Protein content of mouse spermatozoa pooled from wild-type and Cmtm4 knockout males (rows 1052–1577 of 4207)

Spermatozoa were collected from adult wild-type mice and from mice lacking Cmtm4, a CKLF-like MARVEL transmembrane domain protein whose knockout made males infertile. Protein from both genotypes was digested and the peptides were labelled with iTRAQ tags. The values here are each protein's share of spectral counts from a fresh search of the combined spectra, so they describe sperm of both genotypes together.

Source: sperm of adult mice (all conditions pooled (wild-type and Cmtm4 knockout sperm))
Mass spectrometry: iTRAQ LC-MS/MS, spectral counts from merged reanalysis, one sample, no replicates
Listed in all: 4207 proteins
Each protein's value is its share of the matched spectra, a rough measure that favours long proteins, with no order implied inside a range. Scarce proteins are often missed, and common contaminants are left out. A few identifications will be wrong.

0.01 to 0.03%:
gene name	protein
2810408A11Rik	RIKEN cDNA 2810408A11 gene
Aass	Alpha-aminoadipic semialdehyde synthase, mitochondrial
Abcb8	Mitochondrial potassium channel ATP-binding subunit
Abhd11	sn-1-specific diacylglycerol lipase ABHD11
Abhd14b	Putative protein-lysine deacylase ABHD14B
Acaca	Acetyl-CoA carboxylase 1
Acad11	Acyl-CoA dehydrogenase family member 11
Acadsb	Short/branched chain specific acyl-CoA dehydrogenase, mitochondrial
Acot13	Acyl-coenzyme A thioesterase 13
Acot2	Acyl-coenzyme A thioesterase 2, mitochondrial
Acp1	Low molecular weight phosphotyrosine protein phosphatase
Acsbg3	long-chain-fatty-acid--CoA ligase
Acsl4	Long-chain-fatty-acid--CoA ligase 4
Acss1	Acetyl-coenzyme A synthetase 2-like, mitochondrial
Acss3	Acyl-CoA synthetase short-chain family member 3, mitochondrial
Actr1a	Alpha-centractin
Actr2	Actin-related protein 2
Actrt3	Actin-related protein T3
Acyp1	Acylphosphatase-1
Adam24	Disintegrin and metalloproteinase domain-containing protein 24
Adam4	A disintegrin and metallopeptidase domain 4
Adam6b	Uncharacterized protein
Adrm1	Proteasomal ubiquitin receptor ADRM1
Ahcyl1	S-adenosylhomocysteine hydrolase-like protein 1
Aimp1	Aminoacyl tRNA synthase complex-interacting multifunctional protein 1
Ak7	Adenylate kinase 7
Akr1c13	Aldo-keto reductase family 1 member C13
Aldh18a1	Delta-1-pyrroline-5-carboxylate synthase
Aldh1a2	Retinal dehydrogenase 2
Aldoc	Fructose-bisphosphate aldolase C
Alg5	Dolichyl-phosphate beta-glucosyltransferase
Ank1	Ankyrin-1
Ano10	Anoctamin-10
Anp32a	Acidic leucine-rich nuclear phosphoprotein 32 family member A
Anpep	Aminopeptidase N
Ap2a1	AP-2 complex subunit alpha-1
Ap2a2	AP-2 complex subunit alpha-2
Ap2m1	AP-2 complex subunit mu
Apoe	Apolipoprotein E
Apoo	MICOS complex subunit Mic26
Arf6	ADP-ribosylation factor 6
Arfgef1	Brefeldin A-inhibited guanine nucleotide-exchange protein 1
Arg2	Arginase-2, mitochondrial
Arih1	E3 ubiquitin-protein ligase ARIH1
Arl8b	ADP-ribosylation factor-like protein 8B
Arpc2	Actin-related protein 2/3 complex subunit 2
Arpc3	Actin-related protein 2/3 complex subunit 3
Asl	Argininosuccinate lyase
Asph	Aspartyl/asparaginyl beta-hydroxylase
Atad3a	ATPase family AAA domain-containing protein 3A
Atic	Bifunctional purine biosynthesis protein ATIC
Atp13a4	Probable cation-transporting ATPase 13A4
Atp1b1	Sodium/potassium-transporting ATPase subunit beta-1
Atp2b1	Plasma membrane calcium-transporting ATPase 1
Atp5f1d	ATP synthase F(1) complex subunit delta, mitochondrial
Atp5f1e	ATP synthase F(1) complex subunit epsilon, mitochondrial
Atp5me	ATP synthase F(0) complex subunit e, mitochondrial
Atp5mk	ATP synthase F(0) complex subunit k, mitochondrial
Atp6v1c1	V-type proton ATPase subunit C 1
Atp6v1e1	V-type proton ATPase subunit E 1
Atp6v1h	V-type proton ATPase subunit H
Auh	Methylglutaconyl-CoA hydratase, mitochondrial
B4galt1	Beta-1,4-galactosyltransferase 1
B4galt4	Beta-1,4-galactosyltransferase 4
Bag1	BAG family molecular chaperone regulator 1
Bcat2	Branched-chain-amino-acid aminotransferase, mitochondrial
Bckdha	2-oxoisovalerate dehydrogenase subunit alpha, mitochondrial
Bdh1	D-beta-hydroxybutyrate dehydrogenase, mitochondrial
Bnip1	Vesicle transport protein SEC20
Bpgm	Bisphosphoglycerate mutase
Bpi	Bactericidal permeability-increasing protein
Bpnt2	Golgi-resident adenosine 3',5'-bisphosphate 3'-phosphatase
Bri3bp	BRI3-binding protein
Camk2d	Calcium/calmodulin-dependent protein kinase type II subunit delta
Camk4	Calcium/calmodulin-dependent protein kinase type IV
Capn5	Calpain-5
Capza2	F-actin-capping protein subunit alpha-2
Catspere	Cation channel sperm-associated auxiliary subunit epsilon
Catsperg2	Cation channel sperm-associated auxiliary subunit gamma 2
Cavin1	Caveolae-associated protein 1
Cct8l1	Chaperonin containing TCP1 subunit 8-like 1
Cd46	Membrane cofactor protein
Cd55	Complement decay-accelerating factor, GPI-anchored
Cdh1	Cadherin-1
Cdipt	CDP-diacylglycerol--inositol 3-phosphatidyltransferase
Cfap144	Cilia- and flagella-associated protein 144
Cfap251	Cilia- and flagella-associated protein 251
Cfap43	Cilia- and flagella-associated protein 43
Cfap47	Cilia and flagella-associated protein 47
Cfap70	Cilia- and flagella-associated protein 70
Cfap96	Cilia-and flagella-associated protein 96
Cimap1b	Ciliary microtubule associated protein 1B
CIMAP1C	Protein CIMAP1C
Cimip1	Ciliary microtubule inner protein 1
Cimip2c	Ciliary microtubule inner protein 2C
Cimip3	Ciliary microtubule inner protein 3
Cimip4	Ciliary microtubule inner protein 4
Cisd2	CDGSH iron-sulfur domain-containing protein 2
Clca3a2	Ca(2+)-sensitive chloride channel 2
Clic3	Chloride intracellular channel protein 3
Clpsl2	Colipase-like protein 2
Clxn	Calaxin
Cmpk1	UMP-CMP kinase
Coasy	Bifunctional coenzyme A synthase
Cog2	Conserved oligomeric Golgi complex subunit 2
Cope	Coatomer subunit epsilon
Cops3	COP9 signalosome complex subunit 3
Cops5	COP9 signalosome complex subunit 5
Cox7a2	Cytochrome c oxidase subunit 7A2, mitochondrial
Cpa5	Carboxypeptidase A5
Cpne3	Copine-3
Cpvl	Probable serine carboxypeptidase CPVL
Crot	Peroxisomal carnitine O-octanoyltransferase
Crygc	Gamma-crystallin C
Cse1l	Exportin-2
Cth	Cystathionine gamma-lyase
Ctsc	Dipeptidyl peptidase 1
Cyfip1	Cytoplasmic FMR1-interacting protein 1
Cylc1	Cylicin-1
Cyp4a12a	Cytochrome P450 4A12A
Dad1	Dolichyl-diphosphooligosaccharide--protein glycosyltransferase subunit DAD1
Dazap1	DAZ-associated protein 1
Dctn2	Dynactin subunit 2
Defb20	Beta-defensin 20
Des	Desmin
Dhrs7b	Dehydrogenase/reductase SDR family member 7B
Dnai3	Dynein axonemal intermediate chain 3
Dnai4	Dynein axonemal intermediate chain 4
Dnai7	Dynein axonemal intermediate chain 7
Dnaja2	DnaJ homolog subfamily A member 2
Dnaja3	DnaJ homolog subfamily A member 3, mitochondrial
Dnajb1	DnaJ homolog subfamily B member 1
Dnajb6	DnaJ homolog subfamily B member 6
Dnal1	Dynein axonemal light chain 1
Dnm1l	Dynamin-1-like protein
Dpysl2	Dihydropyrimidinase-related protein 2
Drc1	Dynein regulatory complex protein 1
Dsp	Desmoplakin
Dusp21	Dual specificity phosphatase 21
Dydc1	DPY30 domain-containing protein 1
Ebp	3-beta-hydroxysteroid-Delta(8),Delta(7)-isomerase
Echdc1	Ethylmalonyl-CoA decarboxylase
Echdc2	Enoyl-CoA hydratase domain-containing protein 2, mitochondrial
Ecpas	Proteasome adapter and scaffold protein ECM29
Eddm13	Epididymal protein 13
Efcab3	EF-hand calcium-binding domain-containing protein 3
Efcab5	EF-hand calcium-binding domain-containing protein 5
Efr3a	Protein EFR3 homolog A
Eif2s1	Eukaryotic translation initiation factor 2 subunit 1
Eif3e	Eukaryotic translation initiation factor 3 subunit E
Eif3f	Eukaryotic translation initiation factor 3 subunit F
Eif4a3	Eukaryotic initiation factor 4A-III
Eif5a	Eukaryotic translation initiation factor 5A-1
Elob	Elongin-B
Eloc	Elongin-C
Emb	Embigin
Emc2	ER membrane protein complex subunit 2
Emc8	ER membrane protein complex subunit 8
Eno3	Beta-enolase
Enpp5	Ectonucleotide pyrophosphatase/phosphodiesterase family member 5
Eppk1	Epiplakin
Erlec1	Endoplasmic reticulum lectin 1
Ero1b	ERO1-like protein beta
Esd	S-formylglutathione hydrolase
Espn	Espin
Fabp4	Fatty acid-binding protein, adipocyte
Faf2	FAS-associated factor 2
FAM120A	Constitutive coactivator of PPAR-gamma-like protein 1
Fam24a	Protein FAM24A
Fdps	Farnesyl pyrophosphate synthase
Fech	Ferrochelatase, mitochondrial
Fkbp11	Peptidyl-prolyl cis-trans isomerase FKBP11
Fkbp1a	Peptidyl-prolyl cis-trans isomerase FKBP1A
Flad1	FAD synthase
Flot1	Flotillin-1
Flot2	Flotillin-2
Folh1	Glutamate carboxypeptidase 2
Folr1	Folate receptor alpha
Fuca1	Tissue alpha-L-fucosidase
Fundc2b	FUN14 domain containing 2B
Fxn	Frataxin, mitochondrial
G6pd2	Glucose-6-phosphate 1-dehydrogenase 2
Gale	UDP-glucose 4-epimerase
Galnt12	Polypeptide N-acetylgalactosaminyltransferase 12
Gamt	Guanidinoacetate N-methyltransferase
Garin5b	Golgi associated RAB2 interactor family member 5B
Gars1	Glycine--tRNA ligase
Gbf1	Golgi-specific brefeldin A-resistance guanine nucleotide exchange factor 1
Gcdh	Glutaryl-CoA dehydrogenase, mitochondrial
Gdi1	Rab GDP dissociation inhibitor alpha
Gdpd1	Lysophospholipase D GDPD1
Gfus	GDP-L-fucose synthase
Ggh	Gamma-glutamyl hydrolase
Glb1l	Beta-galactosidase-1-like protein
Gm1096	Predicted gene 1096
Gm136	Uncharacterized protein C6orf163 homolog
Gm2a	Ganglioside GM2 activator
Gmppa	Mannose-1-phosphate guanylyltransferase regulatory subunit alpha
Gmps	GMP synthase [glutamine-hydrolyzing]
Gnaq	Guanine nucleotide-binding protein G(q) subunit alpha
Gnpat	Dihydroxyacetone phosphate acyltransferase
Gnpda1	Glucosamine-6-phosphate deaminase 1
Gnpda2	Glucosamine-6-phosphate deaminase 2
Gns	N-acetylglucosamine-6-sulfatase
Golga4	Golgin subfamily A member 4
Golga5	Golgin subfamily A member 5
Gopc	Golgi-associated PDZ and coiled-coil motif-containing protein
Grpel1	GrpE protein homolog 1, mitochondrial
Gsk3a	Glycogen synthase kinase-3 alpha
Gsr	Glutathione reductase, mitochondrial
Gsta2	Glutathione S-transferase A2
Gsta3	Glutathione S-transferase A3
Gstt2	Glutathione S-transferase theta-2
H2ab1	Histone H2A-Bbd type 1
Hacd2	Very-long-chain (3R)-3-hydroxyacyl-CoA dehydratase 2
Hagh	Hydroxyacylglutathione hydrolase, mitochondrial
Hars1	Histidine--tRNA ligase, cytoplasmic
Hdhd5	Haloacid dehalogenase-like hydrolase domain-containing 5
Hexa	Beta-hexosaminidase subunit alpha
Hint1	Adenosine 5'-monophosphoramidase HINT1
Hint2	Adenosine 5'-monophosphoramidase HINT2
Hip1r	Huntingtin-interacting protein 1-related protein
Hm13	Signal peptide peptidase
Hnrnpa1	Heterogeneous nuclear ribonucleoprotein A1
Hnrnpab	Heterogeneous nuclear ribonucleoprotein A/B
Hnrnph1	Heterogeneous nuclear ribonucleoprotein H
Hnrnpul2	Heterogeneous nuclear ribonucleoprotein U-like protein 2
Hpcal1	Hippocalcin-like protein 1
Hprt1	Hypoxanthine-guanine phosphoribosyltransferase
Hscb	Iron-sulfur cluster co-chaperone protein HscB
Hsd17b11	Estradiol 17-beta-dehydrogenase 11
Hsdl2	Hydroxysteroid dehydrogenase-like protein 2
Hspbp1	Hsp70-binding protein 1
Htatip2	Protein HTATIP2
Iah1	Isoamyl acetate-hydrolyzing esterase 1 homolog
Idh3g	Isocitrate dehydrogenase [NAD] subunit gamma 1, mitochondrial
Ido1	Indoleamine 2,3-dioxygenase 1
Igbp1b	Immunoglobulin-binding protein 1b
Inpp1	Inositol polyphosphate 1-phosphatase
Iqcd	Dynein regulatory complex protein 10
Isca2	Iron-sulfur cluster assembly 2 homolog, mitochondrial
Isyna1	Inositol-3-phosphate synthase 1
Itga3	Integrin alpha-3
Itga6	Integrin alpha-6
Itpr2	Inositol 1,4,5-trisphosphate-gated calcium channel ITPR2
Kdsr	3-ketodihydrosphingosine reductase
Kgd4	Alpha-ketoglutarate dehydrogenase component 4
Kiaa2013	Uncharacterized protein KIAA2013
Kyat1	Kynurenine--oxoglutarate transaminase 1
Lactb	Serine beta-lactamase-like protein LACTB, mitochondrial
Lamb2	Laminin subunit beta-2
Lamp1	Lysosome-associated membrane glycoprotein 1
Letm1	Mitochondrial proton/calcium exchanger protein
Lipe	Hormone-sensitive lipase
Lmntd2	Lamin tail domain-containing protein 2
Lonp2	Lon protease homolog 2, peroxisomal
Lpp	Lipoma-preferred partner homolog
Lrp1	Prolow-density lipoprotein receptor-related protein 1
Lrrc1	Leucine-rich repeat-containing protein 1
Lrrc34	Leucine-rich repeat-containing protein 34
Lrrc59	Leucine-rich repeat-containing protein 59
Ly6g5b	Lymphocyte antigen 6 complex locus protein G5b
Lypd11	Ly6/PLAUR domain containing 11
M6pr	Cation-dependent mannose-6-phosphate receptor
Macrod1	ADP-ribose glycohydrolase MACROD1
Macroh2a1	Core histone macro-H2A.1
Man2a1	Alpha-mannosidase 2
Maoa	Amine oxidase [flavin-containing] A
Mat2a	S-adenosylmethionine synthase isoform type-2
Me2	NAD-dependent malic enzyme, mitochondrial
Mesd	LRP chaperone MESD
Metap1	Methionine aminopeptidase 1
Mgat2	Alpha-1,6-mannosyl-glycoprotein 2-beta-N-acetylglucosaminyltransferase
Mgll	Monoglyceride lipase
Mgst1	Microsomal glutathione S-transferase 1
Mia2	Melanoma inhibitory activity protein 2
Mif	Macrophage migration inhibitory factor
Mmel1	Membrane metallo-endopeptidase-like 1
Mon2	Protein MON2 homolog
Mospd2	Motile sperm domain-containing protein 2
Mpst	3-mercaptopyruvate sulfurtransferase
Msra	Mitochondrial peptide methionine sulfoxide reductase
Msto1	Protein misato homolog 1
Mtch1	Mitochondrial carrier homolog 1
Mtor	Serine/threonine-protein kinase mTOR
Mtx1	Metaxin-1
Mycbp	c-Myc-binding protein
Mydgf	Myeloid-derived growth factor
Myl9	Myosin regulatory light polypeptide 9
Mylk	Myosin light chain kinase, smooth muscle
Myo3b	Myosin-IIIb
Ncstn	Nicastrin
Ndufa2	NADH dehydrogenase [ubiquinone] 1 alpha subcomplex subunit 2
Ndufa4	Cytochrome c oxidase subunit NDUFA4
Ndufa6	NADH dehydrogenase [ubiquinone] 1 alpha subcomplex subunit 6
Ndufa7	NADH dehydrogenase [ubiquinone] 1 alpha subcomplex subunit 7
Ndufb5	NADH dehydrogenase [ubiquinone] 1 beta subcomplex subunit 5, mitochondrial
Ndufb8	NADH dehydrogenase [ubiquinone] 1 beta subcomplex subunit 8, mitochondrial
Ndufs4	NADH dehydrogenase [ubiquinone] iron-sulfur protein 4, mitochondrial
Ndufs7	NADH dehydrogenase [ubiquinone] iron-sulfur protein 7, mitochondrial
Nipsnap2	Protein NipSnap homolog 2
Nme5	Nucleoside diphosphate kinase homolog 5
Nop56	Nucleolar protein 56
Npm1	Nucleophosmin
Nptn	Neuroplastin
Nrdc	Nardilysin
Nup205	MKIAA0225 protein
Nup210	Nuclear pore membrane glycoprotein 210
Nup98	Nuclear pore complex protein Nup98-Nup96
Nutf2	Nuclear transport factor 2
Ociad2	OCIA domain-containing protein 2
Ogdhl	2-oxoglutarate dehydrogenase-like, mitochondrial
Opa1	Dynamin-like GTPase OPA1, mitochondrial
P10404	MLV-related proviral Env polyprotein
Pa2g4	Proliferation-associated protein 2G4
Paics	Bifunctional phosphoribosylaminoimidazole carboxylase/phosphoribosylaminoimidazole succinocarboxamide synthetase
Pate6	Prostate and testis expressed 6
Pdcd5	Programmed cell death protein 5
Pdcd6	Programmed cell death protein 6
Pde8a	High affinity cAMP-specific and IBMX-insensitive 3',5'-cyclic phosphodiesterase 8A
Pdk2	[Pyruvate dehydrogenase (acetyl-transferring)] kinase isozyme 2, mitochondrial
Pdlim1	PDZ and LIM domain protein 1
Pdpr	Pyruvate dehydrogenase phosphatase regulatory subunit, mitochondrial
Pepd	Xaa-Pro dipeptidase
Pgm1	Phosphoglucomutase-1
Pgrmc2	Membrane-associated progesterone receptor component 2
Phospho1	Phosphoethanolamine/phosphocholine phosphatase
Pierce1	Piercer of microtubule wall 1 protein
Pigs	GPI-anchor transamidase component PIGS
Pip4k2c	Phosphatidylinositol 5-phosphate 4-kinase type-2 gamma
Pitpna	Phosphatidylinositol transfer protein alpha isoform
Plaa	Phospholipase A-2-activating protein
Pmm2	Phosphomannomutase 2
Pmpcb	Mitochondrial-processing peptidase subunit beta
Pnp	Purine nucleoside phosphorylase
Ppa1	Inorganic pyrophosphatase
Ppef1	Serine/threonine-protein phosphatase with EF-hands 1
Ppm1b	Protein phosphatase 1B
Ppp1cb	Serine/threonine-protein phosphatase PP1-beta catalytic subunit
Ppp1r2-ps5	Protein phosphatase 1, regulatory (inhibitor) subunit 2, pseudogene 5
Ppp3cc	Serine/threonine-protein phosphatase 2B catalytic subunit gamma isoform
Ppp5c	Serine/threonine-protein phosphatase 5
Ppp6c	Serine/threonine-protein phosphatase 6 catalytic subunit
Prdx4	Peroxiredoxin-4
Prpf6	Pre-mRNA-processing factor 6
Prps2	Ribose-phosphate pyrophosphokinase 2
Prss50	Probable threonine protease PRSS50
Prss54	Inactive serine protease 54
Prssly	Y-linked serine-like protease
Prxl2a	Peroxiredoxin-like 2A
Psmd14	26S proteasome non-ATPase regulatory subunit 14
Psmd4	26S proteasome non-ATPase regulatory subunit 4
Psmd8	26S proteasome non-ATPase regulatory subunit 8
Psme1	Proteasome activator complex subunit 1
Ptbp1	Polypyrimidine tract-binding protein 1
Ptgds	Prostaglandin-H2 D-isomerase
Ptges	Prostaglandin E synthase
Ptges2	Prostaglandin E synthase 2
Ptges3	Prostaglandin E synthase 3
Ptgr1	Prostaglandin reductase 1
Ptgr2	Prostaglandin reductase 2
Ptpa	Serine/threonine-protein phosphatase 2A activator
Pygl	Glycogen phosphorylase, liver form
Pygm	Glycogen phosphorylase, muscle form
Pyroxd2	Pyridine nucleotide-disulfide oxidoreductase domain-containing protein 2
Q80Y39	Uncharacterized protein C10orf62 homolog
Qdpr	Dihydropteridine reductase
Qsox1	Sulfhydryl oxidase 1
Qsox2	Sulfhydryl oxidase 2
Rab1b	Ras-related protein Rab-1B
Rab21	Ras-related protein Rab-21
Rab4b	Ras-related protein Rab-4B
Rab8a	Ras-related protein Rab-8A
Rabggta	Geranylgeranyl transferase type-2 subunit alpha
Rac1	Ras-related C3 botulinum toxin substrate 1
Rae1	mRNA export factor
Rangrf	Ran guanine nucleotide release factor
Rap1a	Ras-related protein Rap-1A
Rdh11	Retinol dehydrogenase 11
Rdx	Radixin
Rer1	Protein RER1
Rmdn1	Regulator of microtubule dynamics protein 1
Rnase10	Inactive ribonuclease-like protein 10
Rnase12	Probable inactive ribonuclease-like protein 12
Rnase9	Inactive ribonuclease-like protein 9
Rnpep	Aminopeptidase B
Rpl10	Large ribosomal subunit protein uL16
Rpl13	Large ribosomal subunit protein eL13
Rpl13a	Large ribosomal subunit protein uL13
Rpl14	Large ribosomal subunit protein eL14
Rpl17	Large ribosomal subunit protein uL22
Rpl18a	Large ribosomal subunit protein eL20
Rpl22	Large ribosomal subunit protein eL22
Rpl23	Large ribosomal subunit protein uL14
Rpl23a	Large ribosomal subunit protein uL23
Rpl27a	Large ribosomal subunit protein uL15
Rpl30	Large ribosomal subunit protein eL30
Rpl31	Large ribosomal subunit protein eL31
Rpl7a	Large ribosomal subunit protein eL8
Rpl9	Large ribosomal subunit protein uL6
Rps10	Small ribosomal subunit protein eS10
Rps11	Small ribosomal subunit protein uS17
Rps13	Small ribosomal subunit protein uS15
Rps14	Small ribosomal subunit protein uS11
Rps17	Small ribosomal subunit protein eS17
Rps23	Small ribosomal subunit protein uS12
Rps28	Small ribosomal subunit protein eS28
Rps7	Small ribosomal subunit protein eS7
Rps8	Small ribosomal subunit protein eS8
Rtcb	RNA-splicing ligase RtcB homolog
Ruvbl1	RuvB-like 1
S100a10	Protein S100-A10
Sar1b	Small COPII coat GTPase SAR1B
Sardh	Sarcosine dehydrogenase, mitochondrial
Scamp2	Secretory carrier-associated membrane protein 2
Scin	Scinderin
Sdhc	Succinate dehydrogenase cytochrome b560 subunit, mitochondrial
Sdr39u1	Epimerase family protein SDR39U1
Sec11c	Signal peptidase complex catalytic subunit SEC11C
Sec23a	Protein transport protein Sec23A
Sec23b	Protein transport protein Sec23B
Sec24c	SEC24 homolog C, COPII coat complex component
Sec61b	Protein transport protein Sec61 subunit beta
Sec62	Translocation protein SEC62
Sec63	Translocation protein SEC63 homolog
Sel1l	Protein sel-1 homolog 1
Serpinb6	Serpin B6
Serpinh1	Serpin H1
Sf3b3	Splicing factor 3B subunit 3
Sfpq	Splicing factor, proline- and glutamine-rich
Sgpl1	Sphingosine-1-phosphate lyase 1
Sh3bgrl3	SH3 domain-binding glutamic acid-rich-like protein 3
Slc1a1	Excitatory amino acid transporter 3
Slc22a21	Solute carrier family 22 member 21
Slc25a12	Electrogenic aspartate/glutamate antiporter SLC25A12, mitochondrial
Slc27a2	Long-chain fatty acid transport protein 2
Smpd4	Sphingomyelin phosphodiesterase 4
Snu13	NHP2-like protein 1
Spaca4	Sperm acrosome membrane-associated protein 4
Spag16	Sperm-associated antigen 16 protein
Spata19	Spermatogenesis-associated protein 19, mitochondrial
Spata31e1	Spermatogenesis associated 31 subfamily E member 1
Spata31f3	Protein SPATA31F3
Spata32	Spermatogenesis-associated protein 32
Spef2	Sperm flagellar protein 2
Spmap2l	Sperm microtubule associated protein 2-like
Spmip10	Sperm-associated microtubule inner protein 10
SPMIP3	Protein SPMIP3
Spmip7	Protein SPMIP7
Srp72	Signal recognition particle subunit SRP72
Srpra	Signal recognition particle receptor subunit alpha
Srsf1	Serine/arginine-rich splicing factor 1
Srsf2	Serine/arginine-rich splicing factor 2
Srsf7	Serine/arginine-rich splicing factor 7
Ssr1	Translocon-associated protein subunit alpha
Ssr3	Translocon-associated protein subunit gamma
St3gal2	CMP-N-acetylneuraminate-beta-galactosamide-alpha-2,3-sialyltransferase 2
St6gal1	Beta-galactoside alpha-2,6-sialyltransferase 1
St6galnac2	Alpha-N-acetylgalactosaminide alpha-2,6-sialyltransferase 2
Stard10	START domain-containing protein 10
Stx7	Syntaxin-7
Stxbp2	Syntaxin-binding protein 2
Syncrip	Heterogeneous nuclear ribonucleoprotein Q
Syne2	Nesprin-2
Syngr4	Synaptogyrin-4
Sytl4	Synaptotagmin-like protein 4
Taldo1	Transaldolase
Tapbp	Tapasin
Tardbp	TAR DNA-binding protein 43
Tars1	Threonine--tRNA ligase 1, cytoplasmic
Tbcd	Tubulin-specific chaperone D
Tbl1xr1	F-box-like/WD repeat-containing protein TBL1XR1
Teddm1a	Transmembrane epididymal protein 1A
Tex44	Testis-expressed protein 44
Them4	Acyl-coenzyme A thioesterase THEM4
Timm13	Mitochondrial import inner membrane translocase subunit Tim13
Timm50	Mitochondrial import inner membrane translocase subunit TIM50
Tmem190	Transmembrane protein 190
Tmem33	Transmembrane protein 33
Tmem43	Transmembrane protein 43
Tmprss12	Transmembrane protease serine 12
Tmx1	Thioredoxin-related transmembrane protein 1
Tmx3	Protein disulfide-isomerase TMX3
Tomm22	Mitochondrial import receptor subunit TOM22 homolog
Tomm34	Mitochondrial import receptor subunit TOM34
Tomm40	Mitochondrial import receptor subunit TOM40 homolog
Tomm70	Mitochondrial import receptor subunit TOM70
Tpd52	Tumor protein D52
Tpp1	Tripeptidyl-peptidase 1
Tpt1	Translationally-controlled tumor protein
Tra2b	Transformer-2 protein homolog beta
Trim28	Transcription intermediary factor 1-beta
Trim42	Tripartite motif-containing protein 42
Tsfm	Elongation factor Ts, mitochondrial
Tssk4	Testis-specific serine/threonine-protein kinase 4
Ttc29	Tetratricopeptide repeat protein 29
Ttc38	Tetratricopeptide repeat protein 38
Ttc39d	Tetratricopeptide repeat domain 39D
Tuba4a	Tubulin alpha-4A chain
Tubb2a	Tubulin beta-2A chain
Tusc3	Dolichyl-diphosphooligosaccharide--protein glycosyltransferase subunit TUSC3
Txndc12	Thioredoxin domain-containing protein 12
Txndc16	Thioredoxin domain-containing protein 16
Txnrd1	Thioredoxin reductase 1, cytoplasmic
Txnrd3	Thioredoxin reductase 3
Ube3a	Ubiquitin-protein ligase E3A
Ubqln1	Ubiquilin-1
Ubxn6	UBX domain-containing protein 6
Uchl5	Ubiquitin carboxyl-terminal hydrolase isozyme L5
Upf1	Regulator of nonsense transcripts 1
Uqcr10	Cytochrome b-c1 complex subunit 9
Urod	Uroporphyrinogen decarboxylase
Usp14	Ubiquitin carboxyl-terminal hydrolase 14
Usp4	Ubiquitin carboxyl-terminal hydrolase 4
Vps35	Vacuolar protein sorting-associated protein 35
Wdr77	Methylosome protein WDR77
Wfdc16	WAP four-disulfide core domain 16
Wfs1	Wolframin
Xpo1	Exportin-1
Xpo7	Exportin-7
Yars1	Tyrosine--tRNA ligase, cytoplasmic
Ywhab	14-3-3 protein beta/alpha
Ywhag	14-3-3 protein gamma
Ywhaq	14-3-3 protein theta
Zmpste24	CAAX prenyl protease 1 homolog
Zmynd12	Zinc finger, MYND domain containing 12